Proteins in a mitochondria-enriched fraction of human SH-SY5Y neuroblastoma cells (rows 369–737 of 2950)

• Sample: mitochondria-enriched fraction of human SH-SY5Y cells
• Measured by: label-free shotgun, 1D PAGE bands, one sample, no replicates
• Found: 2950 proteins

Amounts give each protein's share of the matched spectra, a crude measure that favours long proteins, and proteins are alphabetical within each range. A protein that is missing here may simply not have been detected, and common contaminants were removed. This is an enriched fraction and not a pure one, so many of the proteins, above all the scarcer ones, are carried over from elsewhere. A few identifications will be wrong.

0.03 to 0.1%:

| gene | protein | known location |
| --- | --- | --- |
| AARS1 | Alanine--tRNA ligase, cytoplasmic | cytoplasm and nucleus |
| ABCB6 | ATP-binding cassette sub-family B member 6 | cell membrane and mitochondrion |
| ABCB8 | Mitochondrial potassium channel ATP-binding subunit | mitochondrion |
| ABCC4 | ATP-binding cassette sub-family C member 4 | basolateral cell membrane and apical cell membrane |
| ABHD11 | sn-1-specific diacylglycerol lipase ABHD11 | mitochondrion |
| ACAD10 | Acyl-CoA dehydrogenase family member 10 |  |
| ACAD8 | Isobutyryl-CoA dehydrogenase, mitochondrial | mitochondrion |
| ACADS | Short-chain specific acyl-CoA dehydrogenase, mitochondrial | mitochondrion |
| ACLY | ATP-citrate synthase | cytoplasm and cytosol |
| ACOT9 | Acyl-coenzyme A thioesterase 9, mitochondrial | mitochondrion |
| ADD1 | Alpha-adducin | cytoplasm and cytoskeleton |
| AFDN | Afadin | cell junction and adherens junction |
| AGPS | Alkyldihydroxyacetonephosphate synthase, peroxisomal | peroxisome |
| AHCY | Adenosylhomocysteinase | cytoplasm and melanosome |
| AKAP1 | A-kinase anchor protein 1, mitochondrial | mitochondrion |
| ALDH5A1 | Succinate-semialdehyde dehydrogenase, mitochondrial | mitochondrion |
| ALDH6A1 | Methylmalonate-semialdehyde/malonate-semialdehyde dehydrogenase [acylating], mitochondrial | mitochondrion |
| ANXA5 | Annexin A5 |  |
| ARG1 | Arginase-1 | cytoplasm and cytoplasmic granule |
| ARHGAP36 | Rho GTPase-activating protein 36 |  |
| ARMCX1 | Armadillo repeat-containing X-linked protein 1 | mitochondrion |
| ARMCX2 | Armadillo repeat-containing X-linked protein 2 | mitochondrion |
| ARMCX3 | Armadillo repeat-containing X-linked protein 3 | mitochondrion and cytoplasm |
| ASAH1 | Acid ceramidase | lysosome and secreted |
| ATAD1 | Outer mitochondrial transmembrane helix translocase | mitochondrion and peroxisome |
| ATIC | Bifunctional purine biosynthesis protein ATIC | cytoplasm and cytosol |
| ATP13A1 | Endoplasmic reticulum transmembrane helix translocase | endoplasmic reticulum |
| ATP1B1 | Sodium/potassium-transporting ATPase subunit beta-1 | cell membrane and apical cell membrane |
| ATP2B4 | Plasma membrane calcium-transporting ATPase 4 | cell membrane and cell projection |
| ATP5F1D | ATP synthase F(1) complex subunit delta, mitochondrial | mitochondrion |
| ATP6V0A1 | V-type proton ATPase 116 kDa subunit a 1 | cytoplasmic vesicle and clathrin-coated vesicle membrane |
| ATP6V1B2 | V-type proton ATPase subunit B, brain isoform | apical cell membrane and melanosome |
| ATP7A | Copper-transporting ATPase 1 | Golgi and cell membrane |
| ATPAF1 | ATP synthase mitochondrial F1 complex assembly factor 1 | mitochondrion |
| ATPAF2 | ATP synthase mitochondrial F1 complex assembly factor 2 | mitochondrion |
| BCAT2 | Branched-chain-amino-acid aminotransferase, mitochondrial | mitochondrion |
| BCKDHB | 2-oxoisovalerate dehydrogenase subunit beta, mitochondrial | mitochondrion |
| BCL2L13 | Bcl-2-like protein 13 | mitochondrion and nucleus |
| BCS1L | Mitochondrial chaperone BCS1 | mitochondrion |
| BSG | Basigin | melanosome and cell membrane |
| C8orf82 | UPF0598 protein C8orf82 |  |
| CACNA2D2 | Voltage-dependent calcium channel subunit alpha-2/delta-2 | membrane |
| CACYBP | Calcyclin-binding protein | nucleus and cytoplasm |
| CAD | Multifunctional protein CAD | cytoplasm and nucleus |
| CALR | Calreticulin | endoplasmic reticulum and cytoplasm |
| CALU | Calumenin | endoplasmic reticulum and Golgi |
| CAND1 | Cullin-associated NEDD8-dissociated protein 1 | cytoplasm and nucleus |
| CAP1 | Adenylyl cyclase-associated protein 1 | cell membrane |
| CAPZA2 | F-actin-capping protein subunit alpha-2 |  |
| CAT | Catalase | peroxisome |
| CBR4 | 3-oxoacyl-[acyl-carrier-protein] reductase | mitochondrion |
| CCDC51 | Mitochondrial potassium channel | mitochondrion |
| CCT3 | T-complex protein 1 subunit gamma | cytoplasm |
| CCT4 | T-complex protein 1 subunit delta | cytoplasm and melanosome |
| CCT5 | T-complex protein 1 subunit epsilon | cytoplasm and cytoskeleton |
| CD276 | CD276 antigen | membrane |
| CD81 | CD81 antigen | cell membrane and basolateral cell membrane |
| CDC42 | Cell division control protein 42 homolog | cell membrane and cytoplasm |
| CEND1 | Cell cycle exit and neuronal differentiation protein 1 | membrane |
| CKAP4 | Cytoskeleton-associated protein 4 | endoplasmic reticulum and cell membrane |
| CKAP5 | Cytoskeleton-associated protein 5 | cytoplasm and cytoskeleton |
| CLIC4 | Chloride intracellular channel protein 4 | cytoplasm and cytoskeleton |
| CLPP | ATP-dependent Clp protease proteolytic subunit, mitochondrial | mitochondrion |
| CLYBL | Citramalyl-CoA lyase, mitochondrial | mitochondrion |
| CNP | 2',3'-cyclic-nucleotide 3'-phosphodiesterase | membrane and melanosome |
| COPA | Coatomer subunit alpha | cytoplasm and Golgi |
| COPB1 | Coatomer subunit beta | cytoplasm and Golgi |
| COQ5 | 2-methoxy-6-polyprenyl-1,4-benzoquinol methylase, mitochondrial | mitochondrion |
| COQ9 | Ubiquinone biosynthesis protein COQ9, mitochondrial | mitochondrion |
| CORO7 | Coronin-7 | Golgi and cytoplasmic vesicle |
| COX5B | Cytochrome c oxidase subunit 5B, mitochondrial | mitochondrion |
| CPOX | Oxygen-dependent coproporphyrinogen-III oxidase, mitochondrial | mitochondrion |
| CPS1 | Carbamoyl-phosphate synthase [ammonia], mitochondrial | mitochondrion and nucleus |
| CRACD | Capping protein-inhibiting regulator of actin dynamics | cytoplasm and cytosol |
| CRAT | Carnitine O-acetyltransferase | endoplasmic reticulum and peroxisome |
| CRMP1 | Dihydropyrimidinase-related protein 1 | cytoplasm and cytoskeleton |
| CSE1L | Exportin-2 | cytoplasm and nucleus |
| CTNNA2 | Catenin alpha-2 | cell membrane and cytoplasm |
| CTTN | Src substrate cortactin | cytoplasm and cytoskeleton |
| CYB5R3 | NADH-cytochrome b5 reductase 3 | endoplasmic reticulum and mitochondrion |
| CYCS | Cytochrome c | mitochondrion |
| CYFIP1 | Cytoplasmic FMR1-interacting protein 1 | cytoplasm and perinuclear region |
| DBT | Lipoamide acyltransferase component of branched-chain alpha-keto acid dehydrogenase complex, mitochondrial | mitochondrion |
| DCTN1 | Dynactin subunit 1 | cytoplasm and cytoskeleton |
| DDAH1 | N(G),N(G)-dimethylarginine dimethylaminohydrolase 1 |  |
| DDOST | Dolichyl-diphosphooligosaccharide--protein glycosyltransferase 48 kDa subunit | endoplasmic reticulum |
| DDX1 | ATP-dependent RNA helicase DDX1 | nucleus and cytoplasm |
| DDX28 | Probable ATP-dependent RNA helicase DDX28 | nucleus and mitochondrion |
| DDX3X | ATP-dependent RNA helicase DDX3X | cell membrane and nucleus |
| DHODH | Dihydroorotate dehydrogenase (quinone), mitochondrial | mitochondrion |
| DHTKD1 | 2-oxoadipate dehydrogenase complex component E1 | mitochondrion |
| DLG1 | Disks large homolog 1 | cell membrane and basolateral cell membrane |
| DNAJC13 | DnaJ homolog subfamily C member 13 | early endosome and early endosome membrane |
| DOCK7 | Dedicator of cytokinesis protein 7 | cell projection and axon |
| DUT | Deoxyuridine 5'-triphosphate nucleotidohydrolase, mitochondrial | nucleus and mitochondrion |
| ECHDC1 | Ethylmalonyl-CoA decarboxylase | cytoplasm and cytosol |
| ECI1 | Enoyl-CoA delta isomerase 1, mitochondrial | mitochondrion |
| ECSIT | Evolutionarily conserved signaling intermediate in Toll pathway, mitochondrial | cytoplasm and nucleus |
| EEF1G | Elongation factor 1-gamma |  |
| EIF3A | Eukaryotic translation initiation factor 3 subunit A | cytoplasm |
| EIF4A1 | Eukaryotic initiation factor 4A-I | cytoplasm and perinuclear region |
| EIF5A | Eukaryotic translation initiation factor 5A-1 | cytoplasm and nucleus |
| ELAVL4 | ELAV-like protein 4 | cytoplasm and perikaryon |
| EMC1 | ER membrane protein complex subunit 1 | endoplasmic reticulum |
| EML4 | Echinoderm microtubule-associated protein-like 4 | cytoplasm and cytoskeleton |
| ENDOG | Endonuclease G, mitochondrial | mitochondrion |
| ENO2 | Gamma-enolase | cytoplasm and cell membrane |
| EPRS1 | Bifunctional glutamate/proline--tRNA ligase | cytoplasm and cytosol |
| EPS15L1 | Epidermal growth factor receptor substrate 15-like 1 | cell membrane and nucleus |
| ETF1 | Eukaryotic peptide chain release factor subunit 1 | cytoplasm |
| ETHE1 | Persulfide dioxygenase ETHE1, mitochondrial | cytoplasm and nucleus |
| FAHD1 | Oxaloacetate tautomerase FAHD1, mitochondrial | mitochondrion and cytoplasm |
| FARP1 | FERM, ARHGEF and pleckstrin domain-containing protein 1 | cell membrane and synapse |
| FASTKD2 | FAST kinase domain-containing protein 2, mitochondrial | mitochondrion |
| FASTKD5 | FAST kinase domain-containing protein 5, mitochondrial | mitochondrion |
| FKBP8 | Peptidyl-prolyl cis-trans isomerase FKBP8 | mitochondrion |
| FOXRED1 | FAD-dependent oxidoreductase domain-containing protein 1 | mitochondrion |
| GADD45GIP1 | Large ribosomal subunit protein mL64 | mitochondrion and nucleus |
| GAP43 | Neuromodulin | cell membrane and cell projection |
| GART | Trifunctional purine biosynthetic protein adenosine-3 |  |
| GATB | Glutamyl-tRNA(Gln) amidotransferase subunit B, mitochondrial | mitochondrion |
| GBA1 | Lysosomal acid glucosylceramidase | lysosome |
| GCDH | Glutaryl-CoA dehydrogenase, mitochondrial | mitochondrion |
| GFM2 | Ribosome-releasing factor 2, mitochondrial | mitochondrion |
| GGH | Gamma-glutamyl hydrolase | secreted and extracellular space |
| GK | Glycerol kinase | mitochondrion and nucleus |
| GLB1 | Beta-galactosidase | lysosome and cytoplasm |
| GLG1 | Golgi apparatus protein 1 | Golgi and cytoplasm |
| GNA13 | Guanine nucleotide-binding protein subunit alpha-13 | cell membrane and melanosome |
| GNAI2 | Guanine nucleotide-binding protein G(i) subunit alpha-2 | cytoplasm and cytoskeleton |
| GNAQ | Guanine nucleotide-binding protein G(q) subunit alpha | cell membrane and Golgi |
| GPAM | Glycerol-3-phosphate acyltransferase 1, mitochondrial | mitochondrion |
| GRHPR | Glyoxylate reductase/hydroxypyruvate reductase |  |
| GRPEL1 | GrpE protein homolog 1, mitochondrial | mitochondrion |
| GSTM3 | Glutathione S-transferase Mu 3 | cytoplasm |
| GTPBP10 | GTP-binding protein 10 | nucleus and nucleolus |
| HCCS | Holocytochrome c-type synthase | mitochondrion and membrane |
| HDLBP | Vigilin | cytoplasm and nucleus |
| HEXA | Beta-hexosaminidase subunit alpha | lysosome |
| HEXB | Beta-hexosaminidase subunit beta | lysosome and cytoplasmic vesicle |
| HIBCH | 3-hydroxyisobutyryl-CoA hydrolase, mitochondrial | mitochondrion |
| HLA-A | HLA class I histocompatibility antigen, A alpha chain | cell membrane and endoplasmic reticulum |
| HNRNPA2B1 | Heterogeneous nuclear ribonucleoproteins A2/B1 | nucleus and nucleoplasm |
| HNRNPH1 | Heterogeneous nuclear ribonucleoprotein H | nucleus and nucleoplasm |
| HNRNPK | Heterogeneous nuclear ribonucleoprotein K | cytoplasm and nucleus |
| HSDL1 | Inactive hydroxysteroid dehydrogenase-like protein 1 | mitochondrion |
| HSPA1A/HSPA1B | Heat shock 70 kDa protein 1A | cytoplasm and nucleus |
| HSPB1 | Heat shock protein beta-1 | cytoplasm and nucleus |
| HTRA2 | Serine protease HTRA2, mitochondrial | mitochondrion and endoplasmic reticulum |
| IARS1 | Isoleucine--tRNA ligase, cytoplasmic | cytoplasm and cytosol |
| ICAM1 | Intercellular adhesion molecule 1 | membrane |
| IDH3G | Isocitrate dehydrogenase [NAD] subunit gamma, mitochondrial | mitochondrion |
| IGF2R | Cation-independent mannose-6-phosphate receptor | Golgi and endosome membrane |
| IGSF3 | Immunoglobulin superfamily member 3 | membrane |
| IPO7 | Importin-7 | cytoplasm and nucleus |
| ISOC1 | Isochorismatase domain-containing protein 1 |  |
| ITGA2 | Integrin alpha-2 | membrane |
| ITGAV | Integrin alpha-V | cell membrane and cell junction |
| ITGB1 | Integrin beta-1 | cell membrane and cell projection |
| IVD | Isovaleryl-CoA dehydrogenase, mitochondrial | mitochondrion |
| KIAA1549 | UPF0606 protein KIAA1549 | membrane and cell projection |
| KIF21A | Kinesin-like protein KIF21A | cytoplasm and cytoskeleton |
| KIF5C | Kinesin heavy chain isoform 5C | cytoplasm and cytoskeleton |
| KYAT3 | Kynurenine--oxoglutarate transaminase 3 |  |
| L2HGDH | L-2-hydroxyglutarate dehydrogenase, mitochondrial | mitochondrion |
| LAMB1 | Laminin subunit beta-1 | secreted and extracellular space |
| LAMP1 | Lysosome-associated membrane glycoprotein 1 | lysosome and endosome membrane |
| LAMTOR1 | Ragulator complex protein LAMTOR1 | lysosome and late endosome membrane |
| LARS1 | Leucine--tRNA ligase, cytoplasmic | cytoplasm |
| LGALS3BP | Galectin-3-binding protein | secreted and extracellular space |
| LRRC8A | Volume-regulated anion channel subunit LRRC8A | cell membrane and lysosome |
| LRRC8C | Volume-regulated anion channel subunit LRRC8C | cell membrane and endoplasmic reticulum |
| LYN | Tyrosine-protein kinase Lyn | cell membrane and nucleus |
| MACROD1 | ADP-ribose glycohydrolase MACROD1 | nucleus |
| MAN2B1 | Lysosomal alpha-mannosidase | lysosome |
| MAOA | Amine oxidase [flavin-containing] A | mitochondrion |
| MAP4 | Microtubule-associated protein 4 | cytoplasm and cytoskeleton |
| MARS1 | Methionine--tRNA ligase, cytoplasmic | cytoplasm and cytosol |
| MARS2 | Methionine--tRNA ligase, mitochondrial | mitochondrion |
| MDH1 | Malate dehydrogenase, cytoplasmic | cytoplasm and cytosol |
| MELTF | Melanotransferrin | cell membrane |
| MGME1 | Mitochondrial genome maintenance exonuclease 1 | mitochondrion |
| MIPEP | Mitochondrial intermediate peptidase | mitochondrion |
| MMAB | Corrinoid adenosyltransferase MMAB | mitochondrion |
| MMUT | Methylmalonyl-CoA mutase, mitochondrial | mitochondrion and cytoplasm |
| MOGS | Mannosyl-oligosaccharide glucosidase | endoplasmic reticulum |
| MPST | 3-mercaptopyruvate sulfurtransferase | cytoplasm and mitochondrion |
| MRPL10 | Large ribosomal subunit protein uL10m | mitochondrion |
| MRPL11 | Large ribosomal subunit protein uL11m | mitochondrion |
| MRPL13 | Large ribosomal subunit protein uL13m | mitochondrion |
| MRPL19 | Large ribosomal subunit protein bL19m | mitochondrion |
| MRPL20 | Large ribosomal subunit protein bL20m | mitochondrion |
| MRPL22 | Large ribosomal subunit protein uL22m | mitochondrion |
| MRPL23 | Large ribosomal subunit protein uL23m | mitochondrion |
| MRPL24 | Large ribosomal subunit protein uL24m | mitochondrion |
| MRPL28 | Large ribosomal subunit protein bL28m | mitochondrion |
| MRPL3 | Large ribosomal subunit protein uL3m | mitochondrion |
| MRPL4 | Large ribosomal subunit protein uL4m | mitochondrion |
| MRPL40 | Large ribosomal subunit protein mL40 | mitochondrion |
| MRPL43 | Large ribosomal subunit protein mL43 | mitochondrion |
| MRPL45 | Large ribosomal subunit protein mL45 | mitochondrion |
| MRPL46 | Large ribosomal subunit protein mL46 | mitochondrion |
| MRPL47 | Large ribosomal subunit protein uL29m | mitochondrion |
| MRPL49 | Large ribosomal subunit protein mL49 | mitochondrion |
| MRPL50 | Large ribosomal subunit protein mL50 | mitochondrion |
| MRPL9 | Large ribosomal subunit protein bL9m | mitochondrion |
| MRPS11 | Small ribosomal subunit protein uS11m | mitochondrion |
| MRPS18A | Large ribosomal subunit protein mL66 | mitochondrion |
| MRPS18B | Small ribosomal subunit protein mS40 | mitochondrion |
| MRPS2 | Small ribosomal subunit protein uS2m | mitochondrion |
| MRPS23 | Small ribosomal subunit protein mS23 | mitochondrion |
| MRPS25 | Small ribosomal subunit protein mS25 | mitochondrion |
| MRPS34 | Small ribosomal subunit protein mS34 | mitochondrion |
| MRPS5 | Small ribosomal subunit protein uS5m | mitochondrion |
| MSRB2 | Methionine-R-sulfoxide reductase B2, mitochondrial | mitochondrion |
| MTDH | Protein LYRIC | endoplasmic reticulum and nucleus |
| MTFR1L | Mitochondrial fission regulator 1-like | mitochondrion |
| MTHFD1 | C-1-tetrahydrofolate synthase, cytoplasmic | cytoplasm |
| MTHFD2 | Bifunctional methylenetetrahydrofolate dehydrogenase/cyclohydrolase, mitochondrial | mitochondrion |
| MTPAP | Poly(A) RNA polymerase, mitochondrial | cytoplasm and mitochondrion |
| MTX3 | Metaxin-3 | mitochondrion |
| MYL12B/MYL12A | Myosin regulatory light chain 12B |  |
| MYO1C | Unconventional myosin-Ic | cytoplasm and nucleus |
| NACA | Nascent polypeptide-associated complex subunit alpha, muscle-specific form | cytoplasm and nucleus |
| NADK2 | NAD kinase 2, mitochondrial | mitochondrion |
| NAGLU | Alpha-N-acetylglucosaminidase | lysosome |
| NAXE | NAD(P)H-hydrate epimerase | mitochondrion and secreted |
| NCKAP1 | Nck-associated protein 1 | cell membrane and cell projection |
| NCL | Nucleolin | nucleus and nucleolus |
| NCSTN | Nicastrin | membrane and cytoplasmic vesicle membrane |
| NDUFA10 | NADH dehydrogenase [ubiquinone] 1 alpha subcomplex subunit 10, mitochondrial | mitochondrion |
| NDUFA8 | NADH dehydrogenase [ubiquinone] 1 alpha subcomplex subunit 8 | mitochondrion |
| NDUFAF1 | Complex I intermediate-associated protein 30, mitochondrial | mitochondrion |
| NDUFB10 | NADH dehydrogenase [ubiquinone] 1 beta subcomplex subunit 10 | mitochondrion |
| NDUFB7 | NADH dehydrogenase [ubiquinone] 1 beta subcomplex subunit 7 | mitochondrion |
| NDUFB9 | NADH dehydrogenase [ubiquinone] 1 beta subcomplex subunit 9 | mitochondrion |
| NDUFS3 | NADH dehydrogenase [ubiquinone] iron-sulfur protein 3, mitochondrial | mitochondrion |
| NDUFS7 | NADH dehydrogenase [ubiquinone] iron-sulfur protein 7, mitochondrial | mitochondrion |
| NDUFS8 | NADH dehydrogenase [ubiquinone] iron-sulfur protein 8, mitochondrial | mitochondrion |
| NDUFV2 | NADH dehydrogenase [ubiquinone] flavoprotein 2, mitochondrial | mitochondrion |
| NDUFV3 | NADH dehydrogenase [ubiquinone] flavoprotein 3, mitochondrial | mitochondrion |
| NIPSNAP3A | Protein NipSnap homolog 3A | cytoplasm and cytosol |
| NIT2 | Omega-amidase NIT2 | cytoplasm |
| NLN | Neurolysin, mitochondrial | mitochondrion and cytoplasm |
| NME4 | Nucleoside diphosphate kinase, mitochondrial | mitochondrion |
| NOA1 | Nitric oxide-associated protein 1 | mitochondrion |
| NRAS | GTPase NRas | cell membrane and Golgi |
| NSUN2 | RNA cytosine C(5)-methyltransferase NSUN2 | nucleus and nucleolus |
| NUDT19 | Acyl-coenzyme A diphosphatase NUDT19 | peroxisome |
| OGDHL | 2-oxoglutarate dehydrogenase-like, mitochondrial | mitochondrion |
| P62158 |  |  |
| PABPC1 | Polyadenylate-binding protein 1 | cytoplasm and stress granule |
| PAICS | Bifunctional phosphoribosylaminoimidazole carboxylase/phosphoribosylaminoimidazole succinocarboxamide synthetase |  |
| PCCB | Propionyl-CoA carboxylase beta chain, mitochondrial | mitochondrion |
| PDCD6IP | Programmed cell death 6-interacting protein | cytoplasm and cytosol |
| PDE12 | 2',5'-phosphodiesterase 12 | mitochondrion |
| PDHX | Pyruvate dehydrogenase protein X component, mitochondrial | mitochondrion |
| PDK1 | [Pyruvate dehydrogenase (acetyl-transferring)] kinase isozyme 1, mitochondrial | mitochondrion |
| PDP1 | [Pyruvate dehydrogenase [acetyl-transferring]]-phosphatase 1, mitochondrial | mitochondrion |
| PEBP1 | Phosphatidylethanolamine-binding protein 1 | cytoplasm |
| PFKP | ATP-dependent 6-phosphofructokinase, platelet type | cytoplasm |
| PGAM1 | Phosphoglycerate mutase 1 |  |
| PGK1 | Phosphoglycerate kinase 1 | cytoplasm and cytosol |
| PICALM | Phosphatidylinositol-binding clathrin assembly protein | cell membrane and membrane |
| PLEKHA6 | Pleckstrin homology domain-containing family A member 6 |  |
| PLXNA4 | Plexin-A4 | cell membrane |
| PLXNB2 | Plexin-B2 | cell membrane |
| PNPLA4 | Patatin-like phospholipase domain-containing protein 4 | mitochondrion |
| POLG | DNA polymerase subunit gamma-1 | mitochondrion |
| POR | NADPH--cytochrome P450 reductase | endoplasmic reticulum |
| PPP1CA | Serine/threonine-protein phosphatase PP1-alpha catalytic subunit | cytoplasm and nucleus |
| PPP2R1A | Serine/threonine-protein phosphatase 2A 65 kDa regulatory subunit A alpha isoform | cytoplasm and nucleus |
| PPT1 | Palmitoyl-protein thioesterase 1 | lysosome and secreted |
| PRDX1 | Peroxiredoxin-1 | cytoplasm and melanosome |
| PRDX4 | Peroxiredoxin-4 | cytoplasm and endoplasmic reticulum |
| PRDX6 | Peroxiredoxin-6 | cytoplasm and lysosome |
| PRKACA | cAMP-dependent protein kinase catalytic subunit alpha | cytoplasm and cell membrane |
| PRKCSH | Glucosidase 2 subunit beta | endoplasmic reticulum |
| PRKDC | DNA-dependent protein kinase catalytic subunit | nucleus and nucleolus |
| PSMC4 | 26S proteasome regulatory subunit 6B | cytoplasm and nucleus |
| PSMD1 | 26S proteasome non-ATPase regulatory subunit 1 |  |
| PSMD2 | 26S proteasome non-ATPase regulatory subunit 2 |  |
| PTCD1 | Pentatricopeptide repeat-containing protein 1, mitochondrial | mitochondrion |
| QARS1 | Glutamine--tRNA ligase | cytoplasm and cytosol |
| QRSL1 | Glutamyl-tRNA(Gln) amidotransferase subunit A, mitochondrial | mitochondrion |
| QSOX2 | Sulfhydryl oxidase 2 | membrane and secreted |
| RAB10 | Ras-related protein Rab-10 | cytoplasmic vesicle membrane and Golgi |
| RAB11B | Ras-related protein Rab-11B | recycling endosome membrane and cytoplasmic vesicle |
| RAB14 | Ras-related protein Rab-14 | recycling endosome and early endosome membrane |
| RAB21 | Ras-related protein Rab-21 | endoplasmic reticulum and Golgi |
| RAB23 | Ras-related protein Rab-23 | cell membrane and cytoplasm |
| RAB2B | Ras-related protein Rab-2B | cell membrane and endoplasmic reticulum |
| RAB3D | Ras-related protein Rab-3D | cell membrane |
| RAB5C | Ras-related protein Rab-5C | cell membrane and early endosome membrane |
| RALB | Ras-related protein Ral-B | cell membrane and midbody |
| RAP1B | Ras-related protein Rap-1b | cell membrane and cytoplasm |
| RARS1 | Arginine--tRNA ligase, cytoplasmic | cytoplasm and cytosol |
| RARS2 | Probable arginine--tRNA ligase, mitochondrial | mitochondrion |
| RDH13 | Retinol dehydrogenase 13 | mitochondrion |
| RDH14 | Retinol dehydrogenase 14 |  |
| RET | Proto-oncogene tyrosine-protein kinase receptor Ret | cell membrane and endosome membrane |
| RHOA | Transforming protein RhoA | cell membrane and cytoplasm |
| RHOG | Rho-related GTP-binding protein RhoG | cell membrane |
| RHOT1 | Mitochondrial Rho GTPase 1 | mitochondrion |
| RMDN1 | Regulator of microtubule dynamics protein 1 | cytoplasm and cytoskeleton |
| RMND1 | Required for meiotic nuclear division protein 1 homolog | mitochondrion |
| ROCK2 | Rho-associated protein kinase 2 | cytoplasm and cell membrane |
| RPL12 | Large ribosomal subunit protein uL11 | cytoplasm |
| RPL18 | Large ribosomal subunit protein eL18 | cytoplasm and cytosol |
| RPL3 | Large ribosomal subunit protein uL3 | nucleus and nucleolus |
| RPL7 | Large ribosomal subunit protein uL30 | cytoplasm |
| RPL7A | Large ribosomal subunit protein eL8 | cytoplasm |
| RPL9 | Large ribosomal subunit protein uL6 | cytoplasm |
| RPLP0 | Large ribosomal subunit protein uL10 | nucleus and cytoplasm |
| RPLP2 | Large ribosomal subunit protein P2 |  |
| RPS17 | Small ribosomal subunit protein eS17 | cytoplasm and nucleus |
| RPS2 | Small ribosomal subunit protein uS5 | cytoplasm and nucleus |
| RPS4X | Small ribosomal subunit protein eS4, X isoform | cytoplasm and nucleus |
| RPS9 | Small ribosomal subunit protein uS4 | cytoplasm and nucleus |
| RPSA | Small ribosomal subunit protein uS2 | cell membrane and cytoplasm |
| RRBP1 | Ribosome-binding protein 1 | endoplasmic reticulum |
| RTN4 | Reticulon-4 | endoplasmic reticulum and cell membrane |
| RUVBL1 | RuvB-like 1 | nucleus and nucleoplasm |
| RUVBL2 | RuvB-like 2 | nucleus and nucleoplasm |
| SARDH | Sarcosine dehydrogenase, mitochondrial | mitochondrion |
| SCAMP3 | Secretory carrier-associated membrane protein 3 | membrane |
| SCARB2 | Lysosome membrane protein 2 | lysosome |
| SCO1 | Protein SCO1 homolog, mitochondrial | mitochondrion |
| SEC63 | Translocation protein SEC63 homolog | endoplasmic reticulum |
| SEPTIN2 | Septin-2 | cytoplasm and cytoskeleton |
| SEPTIN6 | Septin-6 | cytoplasm and cytoskeleton |
| SERPINH1 | Serpin H1 | endoplasmic reticulum |
| SLC12A2 | Solute carrier family 12 member 2 | basolateral cell membrane |
| SLC25A1 | Tricarboxylate transport protein, mitochondrial | mitochondrion |
| SLC25A12 | Electrogenic aspartate/glutamate antiporter SLC25A12, mitochondrial | mitochondrion |
| SLC25A15 | Mitochondrial ornithine transporter 1 | mitochondrion |
| SLC25A20 | Mitochondrial carnitine/acylcarnitine carrier protein | mitochondrion |
| SLC25A4 | ADP/ATP translocase 1 | mitochondrion and membrane |
| SLC25A40 | Mitochondrial glutathione transporter SLC25A40 | mitochondrion |
| SLC30A9 | Proton-coupled zinc antiporter SLC30A9, mitochondrial | mitochondrion and nucleus |
| SLIRP | SRA stem-loop-interacting RNA-binding protein, mitochondrial | mitochondrion and nucleus |
| SNAP25 | Synaptosomal-associated protein 25 | cytoplasm and perinuclear region |
| SPAG9 | C-Jun-amino-terminal kinase-interacting protein 4 | cytoplasm and perinuclear region |
| SPTBN2 | Spectrin beta chain, non-erythrocytic 2 | cytoplasm and cytoskeleton |
| SRC | Proto-oncogene tyrosine-protein kinase Src | cell membrane and mitochondrion |
| SUCLA2 | Succinate--CoA ligase [ADP-forming] subunit beta, mitochondrial | mitochondrion |
| SUOX | Sulfite oxidase, mitochondrial | mitochondrion |
| SYNCRIP | Heterogeneous nuclear ribonucleoprotein Q | cytoplasm and microsome |
| SYNJ2BP | Synaptojanin-2-binding protein | mitochondrion |
| SYNPO | Synaptopodin | cytoplasm and cytoskeleton |
| THNSL1 | Threonine synthase-like 1 |  |
| TIMM17B | Mitochondrial import inner membrane translocase subunit Tim17-B | mitochondrion |
| TIMM50 | Mitochondrial import inner membrane translocase subunit TIM50 | mitochondrion and nucleus |
| TMED10 | Transmembrane emp24 domain-containing protein 10 | endoplasmic reticulum and Golgi |
| TMEM126A | Transmembrane protein 126A | mitochondrion |
| TMEM165 | Putative divalent cation/proton antiporter TMEM165 | Golgi |
| TNPO1 | Transportin-1 | cytoplasm and nucleus |
| TPM1 | Tropomyosin alpha-1 chain | cytoplasm and cytoskeleton |
| TPP2 | Tripeptidyl-peptidase 2 | cytoplasm and nucleus |
| TRIO | Triple functional domain protein | cytoplasm and cell projection |
| TWNK | Twinkle mtDNA helicase | mitochondrion |
| UBAP2L | Ubiquitin-associated protein 2-like | nucleus and chromosome |
| UBR4 | E3 ubiquitin-protein ligase UBR4 | cytoplasm and cytoskeleton |
| USP9X | Ubiquitin carboxyl-terminal hydrolase 9X | cytoplasm and cytosol |
| VAPB | Vesicle-associated membrane protein-associated protein B/C | endoplasmic reticulum |
| WARS1 | Tryptophan--tRNA ligase, cytoplasmic | cytoplasm |
| WDR1 | WD repeat-containing protein 1 | cytoplasm and cytoskeleton |
| XPR1 | Solute carrier family 53 member 1 | cell membrane |
| YWHAB | 14-3-3 protein beta/alpha | cytoplasm and melanosome |